== Bpifa2 BPI fold-containing family A member 2 in Mus musculus ==

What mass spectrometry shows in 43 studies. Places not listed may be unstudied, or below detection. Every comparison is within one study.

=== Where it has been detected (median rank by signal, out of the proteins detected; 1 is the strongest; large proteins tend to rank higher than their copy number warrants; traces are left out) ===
* saliva — #1 of 2700 (1 study)
* sublingual gland — #65 of 3900 (1 study)
* submandibular gland — #76 of 3900 (1 study)
* oral lavage — #21 of 200 (1 study)
* synovial fluid — #150 of 2000 (1 study)
* urine — #430 of 1300 (2 studies, 170 to 700)
* ascites — #480 of 1500 (2 studies, 420 to 540)
* blood serum — #340 of 680 (4 studies, 88 to 590)
* stomach — #1200 of 7700 (3 studies, 1100 to 4200)
* gastric epithelial cells — #990 of 4400 (1 study)
* blood plasma — #440 of 830 (11 studies, middle half 290 to 530)
* heart infarct border zone — #940 of 2900 (1 study)
* feces — #670 of 990 (1 study)
* kidney glomerulus — #3600 of 8800 (1 study)
* thoracic aorta — #3800 of 7900 (1 study)
* B cells — #3400 of 6000 (1 study)
* kidney — #4100 of 7400 (3 studies, 1300 to 5500)
* jejunum — #4400 of 7600 (2 studies, 3000 to 5900)
* CD4+ T cells — #4600 of 7100 (1 study)

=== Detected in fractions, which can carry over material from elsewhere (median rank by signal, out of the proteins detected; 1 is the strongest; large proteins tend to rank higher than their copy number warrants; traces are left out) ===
* bronchoalveolar lavage fluid, extracellular vesicles — #16 of 330 (1 study)
* blood serum, LDL — #34 of 400 (1 study)
* blood serum, chylomicrons — #68 of 320 (1 study)
* blood serum, HDL — #110 of 610 (1 study)
* blood serum, VLDL — #170 of 960 (1 study)

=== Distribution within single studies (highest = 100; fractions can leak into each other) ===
* stomach 100, kidney 6

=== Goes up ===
* amniotic fluid of mouse fetuses; day 17 vs day 15: quantified only in day 17 (n=3)
* amniotic fluid of mouse fetuses; day 17 vs day 11: quantified only in day 17 (n=3)
* serum of mice; 3 Gy X-ray vs 0 Gy, 1 day after irradiation: 3.8x (n=4)

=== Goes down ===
* small-protein-enriched blood plasma of male C57BL/6J mice; cold (5 °C) vs thermoneutral (30 °C), 3 weeks: 2.2x (n=8)
* livers of adult female mice after 24 h fasting; hepatocyte Tsc1 knockout with RagA GTP vs wild type: 2.1x (n=4)
* liver of mice; high-fat diet vs normal chow diet: 2.7x (n=8)
* allograft tumors of mouse melanoma cells grown in C57BL/6 mice; Ndufs4 knockout vs non-targeting control: 1.6x (n=4)
* tears of adult female mice; corneal abrasion (18 h) vs basal, in Pax6+/+ mice: 2x (n=5)